## C34H4.1 – Amine oxidase, Caenorhabditis elegans [O45144]

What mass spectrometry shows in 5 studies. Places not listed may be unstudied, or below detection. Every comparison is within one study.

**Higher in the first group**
- single whole adult Caenorhabditis elegans worms | adult day 10 vs adult day 1 | 1.6× (n=10)
- single whole adult Caenorhabditis elegans worms | adult day 5 vs adult day 1 | 1.8× (n=11)
- whole L1 larvae of Caenorhabditis elegans (wild type N2) | UV-B (60 mJ/cm2, 6 h) vs mock treatment | 8.5× (n=5)
- whole L1 larvae of Caenorhabditis elegans lin-52(n771) mutants | UV-B (60 mJ/cm2, 6 h) vs mock treatment | 12× (n=5)
- whole adult C. elegans worms | day 5 vs day 1 of adulthood, wild type | 4× (n=4)
- whole adult C. elegans worms | day 15 vs day 1 of adulthood, wild type | 3× (n=4)
- whole adult C. elegans worms | daf-2(e1370) vs wild type, both at day 15 of adulthood | 2.3× (n=4)
- young adult Caenorhabditis elegans worms | vhl-1(ok161) mutant vs wild type | 4.5× (n=3)
- 1-day-old adult Caenorhabditis elegans wild-type worms | cisplatin (300 ug/ml, 6 h) vs untreated | 1.9× (n=4)
- 1-day-old adult Caenorhabditis elegans sek-1 mutant worms | cisplatin (300 ug/ml, 6 h) vs untreated, in sek-1 mutants | 1.4× (n=4)